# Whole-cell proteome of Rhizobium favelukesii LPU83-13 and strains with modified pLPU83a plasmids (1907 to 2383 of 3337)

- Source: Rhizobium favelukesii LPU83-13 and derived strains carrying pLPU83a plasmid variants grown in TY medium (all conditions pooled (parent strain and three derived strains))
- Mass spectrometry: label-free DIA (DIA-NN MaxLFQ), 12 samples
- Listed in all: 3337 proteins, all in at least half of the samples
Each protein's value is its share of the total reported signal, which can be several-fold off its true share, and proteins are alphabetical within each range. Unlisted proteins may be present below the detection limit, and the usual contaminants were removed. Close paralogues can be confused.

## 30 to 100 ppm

| gene | protein |
| --- | --- |
| alaS1 | Alanyl-tRNA synthetase |
| alkJ | Alcohol dehydrogenase |
| apaG | Protein ApaG |
| aroK | Shikimate kinase |
| arsC | Arsenate reductase |
| aspB1 | Aminotransferase |
| asr | Aspartate racemase |
| bioB | Biotin synthase |
| bioY | Biotin transporter |
| cinA1 | Putative competence-damage inducible protein |
| coaA | Pantothenate kinase |
| coaE | Dephospho-CoA kinase |
| cobC | threonine-phosphate decarboxylase |
| cobK | Precorrin-6A reductase |
| cobQ | Cobyric acid synthase |
| cobS1 | Adenosylcobinamide-GDP ribazoletransferase |
| cpaE | Pilus assembly protein, response regulator protein |
| cpo3 | Non-heme chloroperoxidase |
| cpo5 | Non-heme chloroperoxidase |
| ctaD | Cytochrome c oxidase subunit 1 |
| cya5 | Adenylate/guanylate cyclase with CHASE sensor |
| cyoA | Ubiquinol oxidase polypeptide II |
| cysN | Sulfate adenylyltransferase subunit 1 |
| dacF3 | D-alanyl-D-alanine carboxypeptidase |
| dacF5 | Serine-type D-Ala-D-Ala carboxypeptidase |
| dapA9 | Dihydrodipicolinate synthase |
| deoA | Thymidine phosphorylase |
| dnaE1 | DNA-directed DNA polymerase |
| dnaQ | DNA polymerase III subunit epsilon |
| dusA | tRNA-dihydrouridine(20/20a) synthase |
| enhC | Protein sel-1 homolog 1 Suppressor of lin-12-like protein 1 |
| exoA | Succinoglycan biosynthesis protein |
| exoM | Glycosyl transferase family protein |
| exoO | Glycosyl transferase family protein |
| exsC | 6-carboxy-5,6,7,8-tetrahydropterin synthase |
| flaF | Protein flaF |
| flbT | Probable flagellum biosynthesis repressor protein FlbT |
| fliG | Flagellar motor switch protein FliG |
| fliL | Flagellar protein FliL |
| frcK | Pantothenate kinase |
| fusA | Elongation factor G |
| gabD | Succinate-semialdehyde dehydrogenase |
| galE | UDP-glucose 4-epimerase |
| gid | Methylenetetrahydrofolate--tRNA-(uracil-5-)-methyltransferase TrmFO |
| glnH | Membrane-bound lytic murein transglycosylase F Murein lyase F |
| glxC | Protein glxC |
| gph | Phosphoglycolate phosphatase |
| grxC | Glutaredoxin |
| guaD | Guanine deaminase |
| gyaR3 | 2-hydroxyacid dehydrogenase |
| hemH | Ferrochelatase |
| hemK | Release factor glutamine methyltransferase |
| hesB | Putative iron-sulfur cluster insertion protein erpA |
| hipA | Non-specific serine/threonine protein kinase |
| hndI | Multidrug ABC transporter, ATP-binding protein |
| holB | DNA polymerase III subunit delta |
| hrpN | Flagellin |
| hsp | Molecular chaperone small heat shock protein |
| hutH1 | Histidine ammonia-lyase |
| kdgD | Probable 5-dehydro-4-deoxyglucarate dehydratase |
| kup | Probable potassium transport system protein Kup |
| lipB | Octanoyltransferase |
| lonD | ATP-dependent protease LA 2 protein |
| LPU83_0007 | Putative conserved protein |
| LPU83_0063 | GCN5-related N-acetyltransferase |
| LPU83_0105 | Putative conserved protein |
| LPU83_0109 | Putative conserved protein |
| LPU83_0176 | Putative TetR family transcriptional regulator |
| LPU83_0180 | Putative conserved protein |
| LPU83_0201 | Putative peptidase protein |
| LPU83_0222 | Flp pilus assembly protein TadG |
| LPU83_0281 | Uncharacterized protein |
| LPU83_0288 | Putative conserved protein |
| LPU83_0300 | Putative conserved protein |
| LPU83_0326 | Putative methyltransferase |
| LPU83_0339 | Cys-tRNA(Pro)/Cys-tRNA(Cys) deacylase |
| LPU83_0422 | Short chain dehydrogenase |
| LPU83_0441 | Putative dehydrogenase protein |
| LPU83_0487 | GCN5-related N-acetyltransferase |
| LPU83_0548 | Prestalk A differentiation protein A |
| LPU83_0585 | Putative conserved protein |
| LPU83_0630 | HTH cro/C1-type domain-containing protein |
| LPU83_0668 | Glycosyl transferase family 2 |
| LPU83_0732 | DUF982 domain-containing protein |
| LPU83_0734 | Putative glycosyltransferase C2F3.01 |
| LPU83_0785 | MSP domain-containing protein |
| LPU83_0852 | Putative HTH-type transcriptional regulatory protein PF1851 |
| LPU83_0869 | Putative HTH-type transcriptional regulator yafC |
| LPU83_0924 | Secreted protein |
| LPU83_0991 | Uncharacterized protein |
| LPU83_1027 | Pirin-like protein |
| LPU83_1065 | Putative zinc ABC transporter |
| LPU83_1070 | Putative conserved protein |
| LPU83_1144 | Thioredoxin domain-containing protein |
| LPU83_1147 | DUF5801 domain-containing protein |
| LPU83_1266 | Uncharacterized protein |
| LPU83_1284 | Zinc-type alcohol dehydrogenase-like protein |
| LPU83_1345 | HD domain-containing protein |
| LPU83_1352 | Tyrosine specific protein phosphatases domain-containing protein |
| LPU83_1357 | TIGR02301 family protein |
| LPU83_1367 | Iron-sulfur clusters transporter atm1, mitochondrial |
| LPU83_1488 | HTH cro/C1-type domain-containing protein |
| LPU83_1502 | Secreted protein |
| LPU83_1504 | Tyrosine recombinase xerD |
| LPU83_1676 | Putative conserved protein |
| LPU83_1761 | Putative conserved protein |
| LPU83_1848 | Putative conserved protein |
| LPU83_1885 | Putative conserved protein |
| LPU83_1922 | TetR family transcriptional regulator |
| LPU83_1936 | Glycosyl transferase family 2e |
| LPU83_1989 | RNA-binding protein 6 |
| LPU83_2038 | Oxidoreductase domain-containing protein |
| LPU83_2039 | Acetate CoA-transferase YdiF |
| LPU83_2046 | Glucose-methanol-choline oxidoreductase |
| LPU83_2047 | 3-ketoacyl-(Acyl-carrier-protein) reductase |
| LPU83_2080 | Uncharacterized protein |
| LPU83_2088 | Putative conserved protein |
| LPU83_2154 | High-affinity zinc uptake system protein ZnuA |
| LPU83_2175 | Methyl-accepting chemotaxis sensory transducer |
| LPU83_2225 | Putative OmpA/MotB domain protein |
| LPU83_2237 | Putative sensory box/GGDEF family protein |
| LPU83_2248 | DUF1003 domain-containing protein |
| LPU83_2265 | Secreted Zn-dependent protease |
| LPU83_2271 | Amino acid regulated cytosolic protein |
| LPU83_2272 | Phosphohistidine phosphatase |
| LPU83_2325 | NUDIX hydrolase |
| LPU83_2354 | Secreted protein |
| LPU83_2395 | Lysophospholipase nte1 |
| LPU83_2501 | Putative transposase for insertion sequence element IS701 |
| LPU83_2614 | DUF992 domain-containing protein |
| LPU83_2649 | Putative HTH-type transcriptional regulator yqhC |
| LPU83_2655 | Spore coat polysaccharide biosynthesis protein spsD |
| LPU83_2789 | Uncharacterized protein |
| LPU83_2895 | Inter-alpha-trypsin inhibitor heavy chain H3 Inter-alpha-inhibitor heavy chain 3 |
| LPU83_2920 | Ovomucoid |
| LPU83_2954 | DUF58 domain-containing protein |
| LPU83_2966 | Transmembrane anti-sigma factor |
| LPU83_2987 | Uncharacterized protein |
| LPU83_3030 | Cytochrome c domain-containing protein |
| LPU83_3131 | HTH marR-type domain-containing protein |
| LPU83_3217 | Fimbrial protein |
| LPU83_3237 | Putative RuBisCO transcriptional regulator |
| LPU83_3244 | Multidrug resistance protein A |
| LPU83_3274 | Zinc transport protein zntB |
| LPU83_3288 | Short-chain dehydrogenase/reductase SDR |
| LPU83_3304 | Epoxide hydrolase domain protein |
| LPU83_3323 | Aldo-keto reductase family 1 member C1 homolog |
| LPU83_3342 | Lipid A export ATP-binding/permease protein msbA |
| LPU83_3376 | Inosine/uridine-preferring nucleoside hydrolase domain-containing protein |
| LPU83_3380 | HTH luxR-type domain-containing protein |
| LPU83_3389 | Uncharacterized protein |
| LPU83_3456 | SpoVT-AbrB domain-containing protein |
| LPU83_3463 | Putative mscS family protein aq_812 |
| LPU83_3471 | Uncharacterized protein |
| LPU83_3499 | DUF465 domain-containing protein |
| LPU83_3531 | HTH-type transcriptional regulator gltR |
| LPU83_3555 | DUF459 domain-containing protein |
| LPU83_3583 | Iron(III) transport system substrate-binding protein |
| LPU83_3589 | Transglutaminase-like domain-containing protein |
| LPU83_3618 | Signaling protein ykoW |
| LPU83_3629 | HTH-type transcriptional regulator mhqR |
| LPU83_3669 | HTH-type transcriptional repressor purR Purine nucleotide synthesis repressor |
| LPU83_3703 | Transcriptional regulator protein |
| LPU83_3709 | FGGY-family pentulose kinase |
| LPU83_3735 | KANL3/Tex30 alpha/beta hydrolase-like domain-containing protein |
| LPU83_3769 | NADH:flavin oxidoreductase/NADH oxidase |
| LPU83_3775 | Putative transmembrane protein |
| LPU83_3839 | Putative conserved protein |
| LPU83_3846 | Putative conserved protein |
| LPU83_3873 | Putative conserved protein |
| LPU83_3896 | Putative oxidoreductase protein |
| LPU83_3909 | Putative conserved protein |
| LPU83_3968 | Putative ABC transporter, permease protein |
| LPU83_4067 | Thiamine-binding periplasmic protein |
| LPU83_4069 | Putative transcriptional regulator protein |
| LPU83_4070 | Putative thiamine pyrophosphokinase |
| LPU83_4096 | Putative amino acid ABC transporter, permease protein |
| LPU83_4112 | Putative conserved protein |
| LPU83_4142 | Putative conserved protein |
| LPU83_4169 | Simple sugar transport system permease protein |
| LPU83_4188 | Putative conserved protein |
| LPU83_4206 | Protoporphyrinogen IX oxidase |
| LPU83_pLPU83a_0013 | ABC-type uncharacterized transport system, periplasmic component |
| LPU83_pLPU83a_0033 | Putative transcriptional regulator, MerR family |
| LPU83_pLPU83a_0048 | Putative chromosome partitioning protein |
| LPU83_pLPU83b_0089 | HTH rpiR-type domain-containing protein |
| LPU83_pLPU83b_0269 | Uncharacterized protein |
| LPU83_pLPU83b_0374 | Family 1 extracellular solute-binding protein |
| LPU83_pLPU83b_0433 | HipA domain-containing protein |
| LPU83_pLPU83c_0131 | Uncharacterized protein |
| LPU83_pLPU83c_0350 | Filamentation induced by cAMP protein Fic |
| LPU83_pLPU83c_0487 | Uncharacterized protein |
| LPU83_pLPU83c_0511 | Uxu operon regulator |
| LPU83_pLPU83c_0678 | Spermidine/putrescine-binding periplasmic protein SPBP |
| LPU83_pLPU83c_0697 | Aminomethyltransferase |
| LPU83_pLPU83c_0703 | Aminomethyltransferase |
| LPU83_pLPU83c_0748 | 3-hydroxyisobutyrate dehydrogenase |
| LPU83_pLPU83c_0750 | HTH-type transcriptional regulator gntR Gluconate utilization system GNT-I transcriptional repressor |
| LPU83_pLPU83d_0019 | Transcriptional regulator |
| LPU83_pLPU83d_0033 | Putative dehydrogenase |
| LPU83_pLPU83d_0066 | Cell Wall Hydrolase |
| LPU83_pLPU83d_0071 | Cystathionine beta-lyase/cystathionine gamma-synthase |
| LPU83_pLPU83d_0123 | Family 3 adenylate cyclase |
| LPU83_pLPU83d_0135 | Putative glycosyl transferase |
| LPU83_pLPU83d_0176 | Transcriptional regulator |
| LPU83_pLPU83d_0258 | Phenylacetic acid catabolic |
| LPU83_pLPU83d_0377 | Xylose isomerase domain-containing protein |
| LPU83_pLPU83d_0389 | Activator of Hsp90 ATPase homologue 1-like C-terminal domain-containing protein |
| LPU83_pLPU83d_0415 | Short-chain dehydrogenase/reductase SDR |
| LPU83_pLPU83d_0488 | Uroporphyrin-III C-methyltransferase |
| LPU83_pLPU83d_0504 | HTH-type transcriptional regulator |
| LPU83_pLPU83d_0518 | Transcription regulator |
| LPU83_pLPU83d_0546 | Uncharacterized protein |
| LPU83_pLPU83d_0676 | Methyl-accepting chemotaxis protein |
| LPU83_pLPU83d_0721 | Transcriptional regulator |
| LPU83_pLPU83d_0752 | Uncharacterized protein |
| LPU83_pLPU83d_0778 | ABC-type sugar transport system, periplasmic component |
| LPU83_pLPU83d_0814 | YCII-related domain-containing protein |
| LPU83_pLPU83d_0829 | Uncharacterized protein |
| LPU83_pLPU83d_0850 | Transglycosylase |
| LPU83_pLPU83d_0910 | TetR family transcriptional regulator |
| LPU83_pLPU83d_0970 | Dehydrogenase |
| LPU83_pLPU83d_0974 | Putative secreted protein |
| LPU83_pLPU83d_1046 | Uncharacterized protein |
| LPU83_pLPU83d_1159 | Transcriptional regulator |
| LPU83_pLPU83d_1167 | DUF1778 domain-containing protein |
| LPU83_pLPU83d_1268 | 2-nitropropane dioxygenase NPD |
| LPU83_pLPU83d_1324 | Putative hydrolase/peptidase y4tM |
| LPU83_pLPU83d_1383 | Flavin-dependent oxidoreductase, F420-dependent methylene-tetrahydromethanopterin reductase |
| LPU83_pLPU83d_1385 | Lactoylglutathione lyase-like lyase |
| LPU83_pLPU83d_1390 | Serine phosphatase RsbU, regulator of sigma subunit |
| LPU83_pLPU83d_1391 | Methylase involved in ubiquinone/menaquinone biosynthesis |
| LPU83_pLPU83d_1392 | Ubiquinone biosynthesis methyltransferase UbiE |
| LPU83_pLPU83d_1399 | DUF1127 domain-containing protein |
| LPU83_pLPU83d_1406 | Aerobic-type carbon monoxide dehydrogenase, large subunit CoxL/CutL-like protein |
| LPU83_pLPU83d_1413 | Transcriptional regulator |
| LPU83_pLPU83d_1443 | Lysophospholipase |
| LPU83_pLPU83d_1505 | Putative mannose-6-phosphate isomerase |
| LPU83_pLPU83d_1513 | Dihydroorotase |
| LPU83_pLPU83d_1532 | Demethylmenaquinone methyltransferase |
| LPU83_pLPU83d_1550 | Transcriptional regulator of sugar metabolism |
| LPU83_pLPU83d_1560 | Indoleacetamide hydrolase |
| LPU83_pLPU83d_1563 | Spermidine synthase |
| LPU83_pLPU83d_1564 | Putative secreted protein |
| LPU83_pLPU83d_1622 | Xylose isomerase domain protein TIM barrel |
| LPU83_pLPU83d_1629 | NADP oxidoreductase coenzyme F420-dependent |
| LPU83_pLPU83d_1698 | LysR family transcriptional regulator |
| LPU83_pLPU83d_1699 | Putative aldehyde dehydrogenase |
| LPU83_pLPU83d_1723 | Uncharacterized protein |
| LPU83_pLPU83d_1816 | Cupin 2 conserved barrel domain-containing protein |
| LPU83_pLPU83d_1817 | Putative nucleoside-diphosphate sugar epimerase |
| LPU83_pLPU83d_1828 | Putative amino acid aldolase or racemase |
| LPU83_pLPU83d_1829 | Microcystinase C |
| LPU83_pLPU83d_1831 | Putative translation initiation inhibitor, yjgF family |
| LPU83_pLPU83d_1889 | Putative dehydrogenase |
| LPU83_pLPU83d_1942 | Uncharacterized protein |
| lpxK | Tetraacyldisaccharide 4'-kinase |
| maiA | Maleylacetoacetate isomerase |
| malK1 | Maltose/maltodextrin import ATP-binding protein MalK |
| manB | Beta-mannosidase |
| mazG | Nucleoside triphosphate pyrophosphohydrolase |
| mclA3 | Putative chemoreceptor y4fA Methyl-accepting chemotaxis protein |
| mcpA7 | Putative chemoreceptor y4sI Methyl-accepting chemotaxis protein |
| mctP | Solute:Na+ symporter, SSS family |
| metN | Methionine import ATP-binding protein MetN |
| miaA | tRNA dimethylallyltransferase |
| miaB | tRNA-2-methylthio-N(6)-dimethylallyladenosine synthase |
| mltA | peptidoglycan lytic exotransglycosylase |
| mltB5 | Lytic murein transglycosylase |
| mocD | Hydrocarbon oxigenase protein |
| modC | Molybdate transport system ATP-binding protein |
| modE | Transcriptional regulator |
| moeA | Molybdopterin molybdenumtransferase |
| mraZ | Transcriptional regulator MraZ |
| murI | Glutamate racemase |
| mutL | DNA mismatch repair protein MutL |
| nadA | Quinolinate synthase |
| NAGK | ATPase BadF/BadG/BcrA/BcrD type |
| ndvA | Beta-(1->2)glucan export ATP-binding/permease protein |
| nodD2 | Nodulation protein D 2 |
| nodW3 | Nodulation protein W |
| nrd3 | Nitrilotriacetate monooxygenase component A |
| nudF3 | NUDIX hydrolase |
| occP3 | Octopine permease ATP-binding protein P |
| occQ3 | Octopine transport system permease protein occQ |
| oppB | Oligopeptide ABC transporter, permease protein |
| paaE | 1,2-phenylacetyl-CoA epoxidase, subunit E |
| pabB | Para-aminobenzoate synthetase component I |
| panE | 2-dehydropantoate 2-reductase |
| parA | Site-specific recombinase/resolvase |
| parA5 | Chromosome partitioning protein A |
| pbpC | peptidoglycan glycosyltransferase |
| pcaQ | HTH-type transcriptional regulator PcaQ |
| pcrA | DNA 3'-5' helicase |
| pepT | Peptidase T |
| phnN | Ribose 1,5-bisphosphate phosphokinase PhnN |
| PNAE | Polyneuridine-aldehyde esterase |
| potG | Putrescine transport system ATP-binding protein |
| priA | Primosomal protein N' |
| pth | Peptidyl-tRNA hydrolase |
| putR | Proline dehydrogenase transcriptional activator |
| pyrD | Dihydroorotate dehydrogenase (quinone) |
| queF | NADPH-dependent 7-cyano-7-deazaguanine reductase |
| ragB | histidine kinase |
| recD | Exodeoxyribonuclease V |
| recG | ATP-dependent DNA helicase RecG |
| recN | DNA repair protein RecN |
| rhlE3 | ATP-dependent RNA helicase RhlE |
| rluC | Pseudouridine synthase |
| rnc | Ribonuclease 3 |
| rnhA | Ribonuclease H |
| rpsU3 | 30S ribosomal protein S21 |
| S3 | Putative ribonuclease protein |
| selA | Bifunctional protein glmU |
| slyA | Transcriptional regulator slyA |
| spsF | Toxin Y4kP |
| SPY1 | Putative UDP-N-acetylglucosamine-peptide N-acetylglucosaminyltransferase SPINDLY EgSPY |
| srpB | Efflux pump membrane transporter |
| tatA | Sec-independent protein translocase protein TatA |
| tatC | Sec-independent protein translocase protein TatC |
| tetR3 | Transcriptional regulator protein |
| thiC | Phosphomethylpyrimidine synthase |
| thiD | Hydroxymethylpyrimidine/phosphomethylpyrimidine kinase |
| trmD | tRNA (guanine-N(1)-)-methyltransferase |
| trmL | tRNA (cytidine(34)-2'-O)-methyltransferase |
| tyrB | Aminotransferase |
| ugpC9 | sn-glycerol-3-phosphate import ATP-binding protein UgpC |
| ureB | Urease subunit beta |
| ureG | Urease accessory protein UreG |
| vapC | Ribonuclease VapC |
| xerC3 | Tyrosine recombinase XerC |
| xthA3 | Exodeoxyribonuclease III |
| xyoA | FAD linked oxidase domain protein |
| yagS | Xanthine dehydrogenase YagS FAD-binding subunit |
| yagT | Putative xanthine dehydrogenase yagT iron-sulfur-binding subunit |
| ynaF | Putative universal stress protein SAS1637 |
| yvaG1 | Putative oxidoreductase yvaG |

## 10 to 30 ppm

| symbol | protein name |
| --- | --- |
| actS | histidine kinase |
| allA | Ureidoglycolate lyase |
| bioM | Sulfate/thiosulfate import ATP-binding protein cysA |
| chaC | Gamma-glutamylcyclotransferase |
| cheA | histidine kinase |
| cheX | Chemotaxis protein CheX |
| cinA3 | Putative competence-damage inducible protein |
| cobF | Precorrin-6A synthase [deacetylating] |
| cpaB | Pilus assembly protein |
| ctaA | Heme A synthase |
| cyaJ | Putative adenylate/guanylate cyclase |
| cysT1 | Putative sulfate transport system permease protein cysT |
| dnaG | DNA primase |
| dnaJ3 | Chaperone protein dnaJ |
| dppB3 | ABC transporter |
| envZ1 | histidine kinase |
| exoL | Putative glucosyltransferase protein |
| fliP | Flagellar biosynthetic protein FliP |
| gidB | Ribosomal RNA small subunit methyltransferase G |
| glnA3 | Glutamine synthetase |
| hemNch | Heme chaperone HemW |
| hipO1 | Hippurate hydrolase |
| hisE | Phosphoribosyl-ATP pyrophosphatase |
| holC | DNA polymerase III subunit chi |
| hutUch | Urocanate hydratase |
| idnD | L-idonate 5-dehydrogenase |
| IMP3 | 3'(2'),5'-bisphosphate nucleotidase CysQ |
| kdpE | Two-component response regulator |
| kduD | 2-dehydro-3-deoxy-D-gluconate 5-dehydrogenase |
| LPU83_0001 | Putative pyruvate, phosphate dikinase regulatory protein |
| LPU83_0120 | Putative conserved protein |
| LPU83_0210 | Putative TPR repeat-containing pilus assembly protein |
| LPU83_0223 | Putative conserved protein |
| LPU83_0244 | Transposase |
| LPU83_0488 | Putative serine protease protein |
| LPU83_0584 | IS66 insertion sequence transposase protein |
| LPU83_0669 | Putative glycosyltransferase epsH |
| LPU83_0673 | Membrane-bound lytic murein transglycosylase F |
| LPU83_0677 | Transcriptional regulatory protein degU Protease production enhancer protein |
| LPU83_0704 | ABC transporter related |
| LPU83_0726 | Enoyl-CoA hydratase |
| LPU83_0905 | Putative HTH-type transcriptional regulator ywbI |
| LPU83_1012 | Threonylcarbamoyl-AMP synthase |
| LPU83_1024 | Secreted protein |
| LPU83_1105 | Insulin-like growth factor-binding protein complex acid labile chain ALS |
| LPU83_1126 | Glucitol operon repressor |
| LPU83_1134 | Dipeptidyl peptidase 8 |
| LPU83_1610 | Replication-associated recombination protein A |
| LPU83_1639 | Putative conserved protein |
| LPU83_1648 | Putative conserved protein |
| LPU83_1898 | Putative conserved protein |
| LPU83_1945 | Putative acetyltransferase protein |
| LPU83_2003 | Putative conserved protein |
| LPU83_2017 | Uncharacterized protein |
| LPU83_2065 | IclR family transcriptional regulator |
| LPU83_2077 | HTH-type transcriptional regulator |
| LPU83_2114 | Putative amino acid ABC transporter, substrate-binding protein |
| LPU83_2137 | Polyketide cyclase |
| LPU83_2144 | Sugar ABC transporter |
| LPU83_2190 | Putative conserved protein |
| LPU83_2310 | Uncharacterized protein |
| LPU83_2322 | Putative xanthine dehydrogenase subunit A XDHase subunit A |
| LPU83_2330 | DUF3971 domain-containing protein |
| LPU83_2435 | Putative macrolide-specific efflux protein macA |
| LPU83_2586 | GNAT family N-acetyltransferase |
| LPU83_2635 | NUDIX hydrolase |
| LPU83_2648 | Putative HTH-type transcriptional regulator Mb1581 |
| LPU83_2720 | N-acetyltransferase domain-containing protein |
| LPU83_2897 | Glucose/Sorbosone dehydrogenase domain-containing protein |
| LPU83_2935 | MaoC-like domain-containing protein |
| LPU83_2963 | Metallophosphoesterase |
| LPU83_3007 | Polysaccharide deacetylase |
| LPU83_3096 | Diguanylate cyclase/phosphodiesterase with PAS/PAC sensor(S) |
| LPU83_3236 | Alpha/beta hydrolase fold-3 domain-containing protein |
| LPU83_3519 | SMc04008-like domain-containing protein |
| LPU83_3665 | Germin-like protein subfamily 1 member 6 |
| LPU83_3689 | Putative transcriptional regulator protein, LysR family |
| LPU83_3806 | Short chain dehydrogenase |
| LPU83_3837 | Putative conserved protein |
| LPU83_4087 | Glutathione S-transferase protein |
| LPU83_4097 | Amino acid transport system ATP-binding protein |
| LPU83_4122 | Putative metalloendopeptidase protein |
| LPU83_pLPU83b_0105 | ABC-type sugar transport system, periplasmic component |
| LPU83_pLPU83b_0109 | MurR/RpiR family transcriptional regulator |
| LPU83_pLPU83b_0148 | Amidase |
| LPU83_pLPU83b_0315 | ATP-dependent OLD family endonuclease |
| LPU83_pLPU83b_0386 | ATP-grasp domain-containing protein |
| LPU83_pLPU83b_0419 | Monooxygenase |
| LPU83_pLPU83c_0005 | HTH OST-type domain-containing protein |
| LPU83_pLPU83c_0047 | LacI family transcriptional regulator |
| LPU83_pLPU83c_0106 | Galactonate dehydratase |
| LPU83_pLPU83c_0338 | Transcriptional activator protein czcR |
| LPU83_pLPU83c_0501 | Nudix hydrolase domain-containing protein |
| LPU83_pLPU83c_0548 | Putative HTH-type transcriptional regulator Mb3122 |
| LPU83_pLPU83c_0684 | Transcriptional regulator |
| LPU83_pLPU83c_0735 | Short chain dehydrogenase |
| LPU83_pLPU83c_0751 | Putative aldolase |
| LPU83_pLPU83d_0047 | ABC-type branched-chain amino acid transport system, ATPase component |
| LPU83_pLPU83d_0095 | Esterase/lipase |
| LPU83_pLPU83d_0396 | Carbohydrate kinase |
| LPU83_pLPU83d_0528 | DUF551 domain-containing protein |
| LPU83_pLPU83d_0583 | Transcriptional regulator |
| LPU83_pLPU83d_0674 | Inosine-5`-monophosphate dehydrogenase |
| LPU83_pLPU83d_0898 | Response regulator |
| LPU83_pLPU83d_0908 | Acyl-CoA dehydrogenase domain-containing protein |
| LPU83_pLPU83d_1315 | AsnC family transcriptional regulator |
| LPU83_pLPU83d_1432 | Cupin domain-containing protein |
| LPU83_pLPU83d_1507 | DnaJ-class molecular chaperone with C-terminal Zn finger domain-containing protein |
| LPU83_pLPU83d_1708 | Putative alcohol dehydrogenase |
| LPU83_pLPU83d_1727 | MmgE/PrpD family protein |
| LPU83_pLPU83d_1805 | Transcriptional regulator |
| LPU83_pLPU83d_1832 | Transcriptional regulator |
| LPU83_pLPU83d_1856 | LacI family transcriptional regulator |
| LPU83_pLPU83d_1941 | Signal transduction histidine kinase |
| luxR1 | HTH-type transcriptional regulator malT ATP-dependent transcriptional activator malT |
| malK3 | Maltose/maltodextrin import ATP-binding protein MalK |
| moaC | Cyclic pyranopterin monophosphate synthase |
| motB1 | OmpA-like domain-containing protein |
| motD | Chemotaxis protein motD Motility protein D |
| nadC | nicotinate-nucleotide diphosphorylase (carboxylating) |
| ntaA3 | Monooxygenase protein |
| nth | Endonuclease III |
| paaY | Phenylacetic acid degradation protein paaY |
| pdxA3 | 4-hydroxythreonine-4-phosphate dehydrogenase |
| proW | Glycine betaine/L-proline transport system permease protein proW |
| pssK | Putative pyruvyl transferase epsO |
| pucH | Putative allantoinase protein |
| rbtD1 | Ribitol 2-dehydrogenase |
| rsmA | Ribosomal RNA small subunit methyltransferase A |
| rtxD | Membrane fusion protein (MFP) family protein |
| sufA | Putative iron-sulfur cluster insertion protein erpA |
| thuF | Putative ABC transporter permease protein yurN |
| thuG | Trehalosemaltose ABC transporter |
| thuK | Alpha-glucoside transport ATP-binding protein aglK |
| ttuB | Putative tartrate transporter |
| ttuD | Hydroxypyruvate reductase |
| xerD3 | Tyrosine recombinase XerD |
| yacG | DNA gyrase inhibitor YacG |
| yedY | Protein-methionine-sulfoxide reductase catalytic subunit MsrP |
| zur | Ferric uptake regulation protein |